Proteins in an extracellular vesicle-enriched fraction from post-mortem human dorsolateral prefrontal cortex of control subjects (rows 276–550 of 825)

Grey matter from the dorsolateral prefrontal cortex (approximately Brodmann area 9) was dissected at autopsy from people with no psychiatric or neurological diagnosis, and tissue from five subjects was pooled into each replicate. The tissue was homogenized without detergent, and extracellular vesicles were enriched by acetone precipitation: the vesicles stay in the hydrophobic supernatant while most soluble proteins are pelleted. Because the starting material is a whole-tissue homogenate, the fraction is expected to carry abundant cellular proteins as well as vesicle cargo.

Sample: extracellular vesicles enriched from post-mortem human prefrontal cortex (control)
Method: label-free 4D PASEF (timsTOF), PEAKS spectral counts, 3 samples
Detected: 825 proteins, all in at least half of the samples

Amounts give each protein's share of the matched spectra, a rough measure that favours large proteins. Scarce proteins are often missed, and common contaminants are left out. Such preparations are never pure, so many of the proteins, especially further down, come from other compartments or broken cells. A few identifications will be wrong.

| gene | description | amount (%) | usual location |
| --- | --- | --- | --- |
| HNRNPC | Heterogeneous nuclear ribonucleoproteins C1/C2 | 0.05 |  |
| GNB1 | Guanine nucleotide-binding protein G(I)/G(S)/G(T) subunit beta-1 | 0.05 |  |
| SHANK3 | SH3 and multiple ankyrin repeat domains protein 3 | 0.05 |  |
| H2BC12 | Histone H2B type 1-K | 0.05 | nucleus and chromosome |
| H2BC15 | Histone H2B type 1-N | 0.05 | nucleus and chromosome |
| H2BC4 | Histone H2B type 1-C/E/F/G/I | 0.05 | nucleus and chromosome |
| H2BC18 | Histone H2B type 2-F | 0.05 | nucleus and chromosome |
| H2BC12L | Histone H2B type F-S | 0.05 | nucleus and chromosome |
| H2BC14 | Histone H2B type 1-M | 0.05 | nucleus and chromosome |
| H2BC26 | Histone H2B type 3-B | 0.05 | nucleus and chromosome |
| H2BC9 | Histone H2B type 1-H | 0.05 | nucleus and chromosome |
| H2BC13 | Histone H2B type 1-L | 0.05 | nucleus and chromosome |
| H2BC5 | Histone H2B type 1-D | 0.05 | nucleus and chromosome |
| H2BC17 | Histone H2B type 1-O | 0.05 | nucleus and chromosome |
| H2BC11 | Histone H2B type 1-J | 0.05 | nucleus and chromosome |
| H2BC21 | Histone H2B type 2-E | 0.05 | nucleus and chromosome |
| H2BC3 | Histone H2B type 1-B | 0.05 | nucleus and chromosome |
| ALYREF | THO complex subunit 4 | 0.05 | nucleus and cytoplasm |
| NUMBL | Numb-like protein | 0.049 |  |
| GLUL | Glutamine synthetase | 0.049 | cytoplasm and cytosol |
| PCLO | Protein piccolo | 0.049 | presynaptic active zone |
| HSPA5 | Endoplasmic reticulum chaperone BiP | 0.049 | endoplasmic reticulum and melanosome |
| H2AC6 | Histone H2A type 1-C | 0.049 | nucleus and chromosome |
| H2AC20 | Histone H2A type 2-C | 0.049 | nucleus and chromosome |
| H2AC25 | Histone H2A type 3 | 0.049 | nucleus and chromosome |
| H2AC18 | Histone H2A type 2-A | 0.049 | nucleus and chromosome |
| H2AC4 | Histone H2A type 1-B/E | 0.049 | nucleus and chromosome |
| hCG_2039566 | Histone H2A | 0.049 |  |
| A0A0U1RRH7 | Histone H2A | 0.049 |  |
| H2AJ | Histone H2A.J | 0.049 | nucleus and chromosome |
| H2AC11 | Histone H2A type 1 | 0.049 | nucleus and chromosome |
| H2AC14 | Histone H2A type 1-J | 0.049 | nucleus and chromosome |
| H2AC7 | Histone H2A type 1-D | 0.049 | nucleus and chromosome |
| H2AC12 | Histone H2A type 1-H | 0.049 | nucleus and chromosome |
| RHBDD2 | Rhomboid domain-containing protein 2 | 0.049 | Golgi |
| HSPA1L | HSPA1L | 0.048 |  |
| CTSD | Cathepsin D | 0.048 |  |
| TOM1L2 | TOM1-like protein 2 | 0.048 |  |
| PSMF1 | Proteasome inhibitor PI31 subunit | 0.047 | cytoplasm and endoplasmic reticulum |
| CRACDL | CRACD-like protein | 0.047 |  |
| SEPTIN5 | Septin-5 | 0.047 | cytoplasm and cytoskeleton |
| SLC1A3 | Amino acid transporter | 0.047 |  |
| BCAN | Brevican core protein | 0.047 | secreted and extracellular space |
| AHCYL2 | Adenosylhomocysteinase 3 | 0.047 | cytoplasm and microsome |
| APOA2 | Apolipoprotein A-II | 0.046 |  |
| RPL23A | 60S ribosomal protein L23a | 0.046 |  |
| ATP2B3 | Plasma membrane calcium-transporting ATPase 3 | 0.046 | cell membrane and presynaptic cell membrane |
| GORASP2 | Golgi reassembly-stacking protein 2 | 0.046 | Golgi and endoplasmic reticulum |
| VSNL1 | Visinin-like protein 1 | 0.045 |  |
| UBB | Polyubiquitin-B | 0.045 |  |
| UBC | Polyubiquitin-C | 0.045 |  |
| FSCN1 | Fascin | 0.045 | cytoplasm and cytosol |
| RPS27A | Ubiquitin-40S ribosomal protein S27a | 0.045 |  |
| EZR | Ezrin | 0.045 | apical cell membrane and cell projection |
| SRRM2 | Serine/arginine repetitive matrix protein 2 | 0.045 | nucleus |
| YTHDF3 | YTH domain family member 3 isoform CRA_a | 0.044 |  |
| CDV3 | Protein CDV3 homolog | 0.044 |  |
| EIF4G3 | Eukaryotic translation initiation factor 4 gamma 3 | 0.044 |  |
| PAK1 | Non-specific serine/threonine protein kinase | 0.044 |  |
| SVIP | Small VCP/p97-interacting protein | 0.044 | membrane and smooth endoplasmic reticulum membrane |
| PRR36 | Proline-rich protein 36 | 0.043 |  |
| NCL | Nucleolin | 0.042 | nucleus and nucleolus |
| PEA15 | Astrocytic phosphoprotein PEA-15 | 0.042 | cytoplasm |
| CARMIL2 | Capping protein, Arp2/3 and myosin-I linker protein 2 | 0.042 | cytoplasm and cytoskeleton |
| ATP1B1 | Sodium/potassium-transporting ATPase subunit beta-1 | 0.042 | cell membrane and apical cell membrane |
| CASKIN1 | Caskin-1 | 0.042 | cytoplasm |
| MAP7D2 | MAP7 domain-containing protein 2 | 0.042 | cytoplasm and cytoskeleton |
| CHCHD2P9 | Putative coiled-coil-helix-coiled-coil-helix domain-containing protein CHCHD2P9, mitochondrial | 0.042 | mitochondrion |
| DPYSL5 | Dihydropyrimidinase-related protein 5 | 0.042 | cytoplasm |
| DLD | Dihydrolipoyl dehydrogenase | 0.042 |  |
| SYN3 | Synapsin-3 | 0.041 | cytoplasmic vesicle and secretory vesicle |
| GNG7 | Guanine nucleotide-binding protein G(I)/G(S)/G(O) subunit gamma-7 | 0.041 | cell membrane |
| WIPF2 | WAS/WASL-interacting protein family member 2 | 0.04 |  |
| NUDCD2 | NudC domain-containing protein 2 | 0.04 | chromosome and centromere |
| HGS | Hepatocyte growth factor-regulated tyrosine kinase substrate | 0.04 |  |
| DBI | Acyl-CoA-binding protein | 0.04 | endoplasmic reticulum and Golgi |
| OXCT1 | Succinyl-CoA:3-ketoacid coenzyme A transferase 1, mitochondrial | 0.04 | mitochondrion |
| PCBP1 | Poly(rC)-binding protein 1 | 0.039 | nucleus and cytoplasm |
| PRKAR2A | cAMP-dependent protein kinase type II-alpha regulatory subunit | 0.039 |  |
| RAB3C | Ras-related protein Rab-3C | 0.039 | cell membrane |
| GNG10 | Guanine nucleotide-binding protein G(I)/G(S)/G(O) subunit gamma-10 | 0.039 | cell membrane |
| S100B | Protein S100-B | 0.039 | cytoplasm and nucleus |
| HNRNPD | Heterogeneous nuclear ribonucleoprotein D0 | 0.038 |  |
| TOMM22 | Mitochondrial import receptor subunit TOM22 homolog | 0.038 | mitochondrion |
| PRRT1 | Proline-rich transmembrane protein 1 | 0.038 | cell membrane and synapse |
| TRIM2 | Tripartite motif-containing protein 2 | 0.038 | cytoplasm |
| VIP | VIP peptides | 0.038 |  |
| PSIP1 | PC4 and SFRS1-interacting protein | 0.038 | nucleus |
| ATP5PO | ATP synthase peripheral stalk subunit OSCP, mitochondrial | 0.038 | mitochondrion |
| PRDX6 | Peroxiredoxin-6 | 0.038 | cytoplasm and lysosome |
| IDH3A | Isocitrate dehydrogenase | 0.038 |  |
| GABBR2 | Gamma-aminobutyric acid type B receptor subunit 2 | 0.038 | cell membrane and postsynaptic cell membrane |
| IGSF8 | Immunoglobulin superfamily member 8 | 0.038 | cell membrane |
| AP3S1 | AP-3 complex subunit sigma-1 | 0.037 | Golgi and cytoplasmic vesicle membrane |
| AMPD2 | AMP deaminase 2 | 0.037 |  |
| CNTN1 | Contactin-1 | 0.037 | cell membrane |
| TKT | Transketolase | 0.037 |  |
| EIF2S3B | Eukaryotic translation initiation factor 2 subunit 3B | 0.036 |  |
| EIF2S3 | Eukaryotic translation initiation factor 2 subunit 3 | 0.036 | cytoplasm and cytosol |
| ABLIM2 | Actin-binding LIM protein 2 | 0.036 |  |
| SRP14 | Signal recognition particle 14 kDa protein | 0.036 | cytoplasm |
| ARHGAP32 | Rho GTPase-activating protein 32 | 0.036 | postsynaptic density and cell projection |
| CBR1 | Carbonyl reductase [NADPH] 1 | 0.036 | cytoplasm |
| RPLP2 | 60S acidic ribosomal protein P2 | 0.036 |  |
| PAICS | Multifunctional protein ADE2 | 0.036 |  |
| CTSL | Procathepsin L | 0.036 | lysosome and apical cell membrane |
| DNM1L | Dynamin-1-like protein | 0.035 | cytoplasm and cytosol |
| LGALS1 | Galectin-1 | 0.035 | secreted and extracellular space |
| DYNLRB1 | Dynein light chain roadblock-type 1 | 0.035 |  |
| ARFGAP1 | ADP-ribosylation factor GTPase-activating protein 1 | 0.035 |  |
| SYT1 | Synaptotagmin I isoform CRA_b | 0.035 |  |
| ACO2 | Aconitate hydratase, mitochondrial | 0.035 | mitochondrion |
| GLUD1 | Glutamate dehydrogenase 1, mitochondrial | 0.035 | mitochondrion and endoplasmic reticulum |
| SMAP1 | Stromal membrane-associated protein 1 | 0.035 |  |
| CLU | Clusterin | 0.034 | secreted and cytoplasm |
| BSCL2 | HCG2020143 isoform CRA_b | 0.034 |  |
| SH3GL2 | Endophilin-A1 | 0.034 | cytoplasm and membrane |
| RAB1A | Ras-related protein Rab-1A | 0.034 | Golgi and endoplasmic reticulum |
| RAB1B | Ras-related protein Rab-1B | 0.034 | cytoplasm and membrane |
| PPP1R9B | Neurabin-2 | 0.034 | cytoplasm and cytoskeleton |
| DCLK1 | Serine/threonine-protein kinase DCLK1 | 0.034 |  |
| PLCB1 | 1-phosphatidylinositol 4 5-bisphosphate phosphodiesterase | 0.034 |  |
| GDI2 | Rab GDP dissociation inhibitor beta | 0.034 | cytoplasm and membrane |
| DDX6 | DDX6 protein | 0.034 |  |
| DCTN1 | Dynactin subunit 1 | 0.033 |  |
| NDUFA5 | NADH dehydrogenase [ubiquinone] 1 alpha subcomplex subunit 5 | 0.033 |  |
| FGA | Fibrinogen alpha chain | 0.033 | secreted |
| GSN | Gelsolin | 0.033 |  |
| PTPRZ1 | Receptor-type tyrosine-protein phosphatase zeta | 0.033 |  |
| SCN2A | Sodium channel protein type 2 subunit alpha | 0.033 | cell membrane |
| RAB7A | Ras-related protein Rab-7a | 0.033 |  |
| PSMC4 | 26S proteasome regulatory subunit 6B | 0.033 | cytoplasm and nucleus |
| ATP6AP2 | Renin receptor | 0.032 |  |
| CKMT1A | Creatine kinase U-type, mitochondrial | 0.032 | mitochondrion |
| WNK2 | Serine/threonine-protein kinase WNK2 | 0.032 |  |
| NECAP2 | Adaptin ear-binding coat-associated protein 2 | 0.032 |  |
| TOM1 | Target of Myb1 membrane trafficking protein | 0.032 | cytoplasm and endosome membrane |
| PSD3 | PH and SEC7 domain-containing protein 3 | 0.032 |  |
| HSPA9 | Stress-70 protein, mitochondrial | 0.032 | mitochondrion and nucleus |
| CLASP2 | CLIP-associating protein 2 | 0.032 |  |
| COX5A | Cytochrome c oxidase subunit 5A, mitochondrial | 0.032 | mitochondrion |
| CRYAB | Alpha-crystallin B chain | 0.032 |  |
| EIF4H | Eukaryotic translation initiation factor 4H | 0.032 | cytoplasm and perinuclear region |
| EIF4G2 | Eukaryotic translation initiation factor 4 gamma 2 | 0.032 |  |
| MAG | Myelin-associated glycoprotein | 0.032 | cell membrane and membrane raft |
| NDRG4 | Protein NDRG4 | 0.031 |  |
| SEPTIN4 | Septin-4 | 0.031 | cytoplasm and cell projection |
| SLC4A10 | Anion exchange protein | 0.031 |  |
| CHGA | Chromogranin A (Parathyroid secretory protein 1) isoform CRA_b | 0.031 |  |
| CXADR | Coxsackievirus and adenovirus receptor | 0.031 | cell membrane and basolateral cell membrane |
| PARK7 | Parkinson disease protein 7 | 0.031 | cell membrane and cytoplasm |
| SYAP1 | Synapse-associated protein 1 | 0.031 | cytoplasm and perinuclear region |
| CAMK2A | Calcium/calmodulin-dependent protein kinase type II subunit alpha | 0.031 |  |
| ITSN1 | Intersectin-1 | 0.031 |  |
| GPRIN1 | G protein-regulated inducer of neurite outgrowth 1 | 0.031 | cell membrane and cell projection |
| TPP1 | Tripeptidyl-peptidase 1 | 0.031 |  |
| DYNC1I1 | Cytoplasmic dynein 1 intermediate chain 1 | 0.031 | cytoplasm and chromosome |
| TACC1 | Transforming acidic coiled-coil-containing protein 1 | 0.031 |  |
| SYNE1 | Nesprin-1 | 0.03 |  |
| UBA52 | Ubiquitin-ribosomal protein eL40 fusion protein | 0.03 | cytoplasm and nucleus |
| HEXA | Beta-hexosaminidase subunit alpha | 0.03 |  |
| AVL9 | Late secretory pathway protein AVL9 homolog | 0.03 |  |
| A0A087WUJ7 | Beta-hexosaminidase eukaryotic type N-terminal domain-containing protein | 0.03 |  |
| SF3B2 | Splicing factor 3B subunit 2 | 0.03 |  |
| CSNK1E | Casein kinase I isoform epsilon | 0.03 | cytoplasm and nucleus |
| UBL7 | Ubiquitin-like protein 7 | 0.03 |  |
| PDHB | Pyruvate dehydrogenase E1 component subunit beta, mitochondrial | 0.03 | mitochondrion |
| PSAP | Prosaposin | 0.03 | lysosome and secreted |
| GRM3 | Metabotropic glutamate receptor 3 | 0.029 | cell membrane |
| HSPH1 | Heat shock protein 105 kDa | 0.029 | cytoplasm |
| CBARP | Voltage-dependent calcium channel beta subunit-associated regulatory protein | 0.029 | cytoplasmic vesicle and secretory vesicle |
| VCP | Transitional endoplasmic reticulum ATPase | 0.029 | cytoplasm and cytosol |
| H7C0C1 | ATP synthase peripheral stalk subunit OSCP, mitochondrial | 0.029 |  |
| SRSF3 | Serine/arginine-rich-splicing factor 3 | 0.029 |  |
| PFN1 | Profilin-1 | 0.029 | cytoplasm and cytoskeleton |
| RBMX | RNA-binding motif protein, X chromosome | 0.028 | nucleus |
| RAP1GAP2 | Rap1 GTPase-activating protein 2 | 0.028 | cytoplasm and perinuclear region |
| QDPR | Dihydropteridine reductase | 0.028 |  |
| DYNC1LI1 | Dynein light intermediate chain | 0.028 |  |
| ALDH2 | Aldehyde dehydrogenase, mitochondrial | 0.028 | mitochondrion |
| ANXA1 | Annexin A1 | 0.028 | nucleus and cytoplasm |
| SLC17A7 | Vesicular glutamate transporter 1 | 0.028 | cytoplasmic vesicle and secretory vesicle |
| CAPZA2 | F-actin-capping protein subunit alpha | 0.028 |  |
| NFASC | Neurofascin | 0.028 |  |
| LASP1 | LIM and SH3 domain protein 1 | 0.027 | cytoplasm and cell cortex |
| LSM14B | Protein LSM14 homolog B | 0.027 |  |
| FKBP3 | Peptidyl-prolyl cis-trans isomerase FKBP3 | 0.027 |  |
| PABPC1 | Polyadenylate-binding protein | 0.027 |  |
| COX4I1 | Cytochrome c oxidase subunit 4 isoform 1, mitochondrial | 0.027 | mitochondrion |
| GDA | Guanine deaminase | 0.027 |  |
| LRRC47 | Leucine-rich repeat-containing protein 47 | 0.027 |  |
| FH | Fumarate hydratase, mitochondrial | 0.026 | mitochondrion and cytoplasm |
| SLC9A1 | Sodium/hydrogen exchanger 1 | 0.026 | cell membrane and basolateral cell membrane |
| HNRNPK | Heterogeneous nuclear ribonucleoprotein K | 0.026 | cytoplasm and nucleus |
| CRH | Corticoliberin | 0.026 | secreted |
| GNAI2 | Guanine nucleotide-binding protein G(i) subunit alpha-2 | 0.026 | cytoplasm and cytoskeleton |
| KLC2 | Kinesin light chain 2 | 0.026 | cytoplasm and cytoskeleton |
| SEPTIN2 | Septin-2 | 0.026 |  |
| NDUFV2 | NADH dehydrogenase [ubiquinone] flavoprotein 2, mitochondrial | 0.026 | mitochondrion |
| LAMTOR5 | Ragulator complex protein LAMTOR5 | 0.026 | lysosome and cytoplasm |
| TAC1 | Protachykinin-1 | 0.025 | secreted |
| SOD2 | Superoxide dismutase | 0.025 |  |
| CRAT | Carnitine O-acetyltransferase | 0.025 |  |
| VDAC1 | Non-selective voltage-gated ion channel VDAC1 | 0.025 | mitochondrion and cell membrane |
| UPF1 | Regulator of nonsense transcripts 1 | 0.025 | cytoplasm and p-body |
| SORBS1 | Sorbin and SH3 domain-containing protein 1 | 0.025 | cell junction and adherens junction |
| SGTB | Small glutamine-rich tetratricopeptide repeat-containing protein beta | 0.025 |  |
| SGTA | Small glutamine-rich tetratricopeptide repeat-containing protein alpha | 0.025 | cytoplasm and nucleus |
| CDC42EP4 | Cdc42 effector protein 4 | 0.025 | endomembrane system and cytoplasm |
| USP5 | Ubiquitin carboxyl-terminal hydrolase 5 | 0.025 | cytoplasm and stress granule |
| RPH3A | Rabphilin-3A | 0.025 | cytoplasmic vesicle and secretory vesicle |
| HDAC4 | Histone deacetylase 4 | 0.025 | nucleus and cytoplasm |
| APOA1 | Apolipoprotein A-I | 0.024 |  |
| KIAA1549L | UPF0606 protein KIAA1549L | 0.024 | membrane |
| THY1 | Thy-1 membrane glycoprotein | 0.024 |  |
| TIMM13 | Mitochondrial import inner membrane translocase subunit Tim13 | 0.024 | mitochondrion |
| SRCIN1 | SRC kinase signaling inhibitor 1 | 0.024 | cytoplasm and cytoskeleton |
| AARS1 | Alanine--tRNA ligase, cytoplasmic | 0.024 | cytoplasm and nucleus |
| NDUFS5 | NADH dehydrogenase [ubiquinone] iron-sulfur protein 5 | 0.024 | mitochondrion |
| PPP2CB | Serine/threonine-protein phosphatase 2A catalytic subunit beta isoform | 0.024 |  |
| PTGDS | Prostaglandin-H2 D-isomerase | 0.024 | rough endoplasmic reticulum and nucleus |
| PPP2CA | Serine/threonine-protein phosphatase 2A catalytic subunit alpha isoform | 0.024 | cytoplasm and nucleus |
| CACNB1 | Voltage-dependent L-type calcium channel subunit beta-1 | 0.024 | cell membrane and sarcolemma |
| ICA1 | Islet cell autoantigen 1 | 0.023 |  |
| NECAP1 | Adaptin ear-binding coat-associated protein 1 | 0.023 |  |
| HCFC1 | Host cell factor 1 | 0.023 | cytoplasm and nucleus |
| SH3BGRL | Adapter SH3BGRL | 0.023 | cytoplasm and cytosol |
| ATP6V1H | V-type proton ATPase subunit H | 0.023 | cytoplasmic vesicle and clathrin-coated vesicle membrane |
| STX1A | Syntaxin-1A | 0.023 | cytoplasmic vesicle and secretory vesicle |
| LANCL1 | Glutathione S-transferase LANCL1 | 0.023 |  |
| CBL | E3 ubiquitin-protein ligase CBL | 0.023 | cytoplasm and cell membrane |
| LMO7 | LIM domain only protein 7 | 0.023 |  |
| SERBP1 | SERPINE1 mRNA-binding protein 1 | 0.023 | cytoplasm and nucleus |
| TLN2 | Talin-2 | 0.023 | cytoplasm and cell junction |
| SKP1 | S-phase kinase-associated protein 1 | 0.023 |  |
| HPRT1 | Hypoxanthine-guanine phosphoribosyltransferase | 0.023 | cytoplasm |
| SARNP | SAP domain-containing ribonucleoprotein | 0.023 | nucleus |
| PFN2 | Profilin | 0.023 |  |
| TMOD2 | Tropomodulin-2 | 0.022 | cytoplasm and cytoskeleton |
| SMIM20 | Small integral membrane protein 20 | 0.022 | mitochondrion and secreted |
| SYNGAP1 | Ras/Rap GTPase-activating protein SynGAP | 0.022 |  |
| STAM2 | Signal transducing adapter molecule 2 | 0.022 | cytoplasm and early endosome membrane |
| PTPRN | Receptor-type tyrosine-protein phosphatase-like N | 0.022 | membrane and cytoplasmic vesicle |
| MYL6 | Myosin light polypeptide 6 | 0.022 |  |
| WNK1 | Serine/threonine-protein kinase WNK1 | 0.022 |  |
| PCDHGC5 | Protocadherin gamma-C5 | 0.022 | cell membrane |
| ADGRL1 | Adhesion G protein-coupled receptor L1 | 0.022 | cell membrane and cell projection |
| CARTPT | Cocaine- and amphetamine-regulated transcript protein | 0.022 | secreted |
| DAD1 | Dolichyl-diphosphooligosaccharide--protein glycosyltransferase subunit DAD1 | 0.022 |  |
| TPM1 | Tropomyosin alpha-1 chain | 0.022 |  |
| MAP7D1 | MAP7 domain-containing protein 1 | 0.022 | cytoplasm and cytoskeleton |
| SORBS2 | Sorbin and SH3 domain-containing protein 2 | 0.021 | cytoplasm and perinuclear region |
| AKAP5 | A-kinase anchor protein 5 | 0.021 | postsynaptic recycling endosome membrane and cell projection |
| CHMP4B | Charged multivesicular body protein 4b | 0.021 | cytoplasm and cytosol |
| RPL6 | Large ribosomal subunit protein eL6 | 0.021 | cytoplasm and cytosol |
| TPM3 | Tropomyosin alpha-3 chain | 0.021 |  |
| ACOT7 | Cytosolic acyl coenzyme A thioester hydrolase | 0.021 | cytoplasm and cytosol |
| ARF1 | ADP-ribosylation factor 1 | 0.021 | Golgi and synapse |
| F5H423 | ADP-ribosylation factor 3 | 0.021 |  |
| ARF3 | ADP-ribosylation factor 3 | 0.021 | Golgi and cytoplasm |
| CDH8 | Cadherin-8 | 0.021 |  |
| SNPH | Syntaphilin | 0.021 |  |
| FUS | RNA-binding protein FUS | 0.021 | nucleus |
| ACTN4 | Alpha-actinin-4 | 0.02 | nucleus and cytoplasm |
| ACTN1 | Alpha-actinin-1 | 0.02 |  |
| COX7A2 | Cytochrome c oxidase subunit 7A2 mitochondrial | 0.02 |  |
| POLDIP3 | Polymerase delta-interacting protein 3 | 0.02 |  |
| C12orf57 | Protein C10 | 0.02 |  |
| NCAN | Neurocan core protein | 0.02 | secreted |
| DENR | Density-regulated protein | 0.02 |  |
| MOG | Myelin-oligodendrocyte glycoprotein | 0.02 |  |
| HNRNPR | Heterogeneous nuclear ribonucleoprotein R | 0.02 | nucleus and microsome |
| RRBP1 | Ribosome-binding protein 1 | 0.02 | endoplasmic reticulum |
| NDUFS1 | NADH-ubiquinone oxidoreductase 75 kDa subunit mitochondrial | 0.019 |  |
| NDUFA2 | NADH dehydrogenase [ubiquinone] 1 alpha subcomplex subunit 2 | 0.019 | mitochondrion |